# CADM2 – Cell adhesion molecule 2, Macaca fascicularis [A0A2K5U0X1]

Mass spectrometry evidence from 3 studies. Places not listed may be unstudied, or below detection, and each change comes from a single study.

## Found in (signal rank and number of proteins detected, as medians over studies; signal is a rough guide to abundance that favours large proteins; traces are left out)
  cerebral cortex  no. 320 of 5300 (1 study)
  cerebrospinal fluid  no. 240 of 640 (1 study)
  spinal cord  no. 1100 of 5200 (1 study)

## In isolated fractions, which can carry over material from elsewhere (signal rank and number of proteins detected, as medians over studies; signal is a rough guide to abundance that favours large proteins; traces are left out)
  cerebral cortex, synaptosomes  no. 190 of 7900 (1 study)